Title: Spata46 Spermatogenesis-associated protein 46 in Mus musculus

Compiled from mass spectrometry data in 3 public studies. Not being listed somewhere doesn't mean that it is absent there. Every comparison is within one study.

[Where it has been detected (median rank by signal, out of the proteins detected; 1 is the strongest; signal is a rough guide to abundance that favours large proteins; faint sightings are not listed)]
- round spermatids  no. 4100 of 6100 (2 studies, 3500 to 4700)
- testis  no. 5400 of 8400 (1 study)

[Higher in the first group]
- round spermatids vs late diplotene spermatocytes, in sorted male germ cells from mouse testis: quantified only in Round spermatids (n=3)